## GNPDA1 (Glucosamine-6-phosphate isomerase) in Macaca mulatta

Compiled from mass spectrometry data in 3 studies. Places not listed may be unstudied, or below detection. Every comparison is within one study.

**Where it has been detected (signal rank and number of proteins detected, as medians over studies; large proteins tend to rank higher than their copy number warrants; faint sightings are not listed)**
- spleen — no. 740 of 6400 (1 study)
- adrenal gland — no. 1100 of 7100 (1 study)
- seminal plasma — no. 780 of 1600 (1 study)
- skin of back — no. 1400 of 5300 (1 study)
- duodenum — no. 1600 of 5900 (1 study)
- kidney — no. 1700 of 5900 (1 study)
- fallopian tube — no. 1800 of 6400 (1 study)
- cecum — no. 1800 of 6500 (1 study)
- thyroid gland — no. 1600 of 5000 (1 study)
- thymus — no. 1900 of 6800 (1 study)
- stomach — no. 1900 of 6600 (1 study)
- uterus — no. 1700 of 4800 (1 study)
- hippocampus — no. 2000 of 5800 (1 study)
- heart — no. 1500 of 3300 (1 study)
- frontal pole — no. 2100 of 6000 (1 study)
- hypothalamus — no. 2200 of 6100 (1 study)
- lung — no. 2200 of 6200 (1 study)
- liver — no. 2000 of 4900 (1 study)
- ovary — no. 1900 of 4400 (1 study)
- facial skin — no. 1700 of 3400 (1 study)
- supramarginal gyrus — no. 2300 of 6200 (1 study)
- pancreas — no. 2400 of 5300 (1 study)
- ileocecum — no. 2400 of 5300 (1 study)
- femoral vein — no. 2000 of 3300 (1 study)
- aortic arch — no. 2400 of 4800 (1 study)
- pituitary gland — no. 3000 of 7200 (1 study)
- carotid artery — no. 2500 of 4500 (1 study)
- superior temporal gyrus — no. 3000 of 6000 (1 study)

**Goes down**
- gestation day 135 vs day 85 [albumin-depleted amniotic fluid from pregnant rhesus macaques]: 1.6-fold (n=7)